LOC100791559 (Enoyl reductase (ER) domain-containing protein) in Glycine max [A0A0R0IEK0]

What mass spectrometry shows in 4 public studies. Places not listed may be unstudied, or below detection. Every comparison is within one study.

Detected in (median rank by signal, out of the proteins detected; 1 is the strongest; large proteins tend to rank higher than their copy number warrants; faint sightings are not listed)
miso (microbial community with Glycine max) | #700 of 1200 (1 study)
root | #1600 of 5500 (1 study)
seed | #1500 of 3500 (1 study)
leaf | #1200 of 1900 (1 study)